## Ornithine aminotransferase (CAR2) in Candida albicans

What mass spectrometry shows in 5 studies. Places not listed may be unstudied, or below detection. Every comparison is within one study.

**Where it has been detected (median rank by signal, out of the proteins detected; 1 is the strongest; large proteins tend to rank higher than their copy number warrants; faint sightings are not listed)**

cultured cells: rank 150 of 3600 (3 studies, 81 to 160)
bone marrow-derived macrophages (Mus musculus with Candida albicans): rank 670 of 9300 (1 study)

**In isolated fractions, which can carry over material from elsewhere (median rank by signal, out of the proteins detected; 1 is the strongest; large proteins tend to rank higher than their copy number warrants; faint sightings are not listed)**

biofilm, extracellular vesicles: rank 120 of 400 (1 study)

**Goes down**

Lee medium vs YNB minimal medium, in Candida albicans SC5314 cells: 3.5-fold (n=4)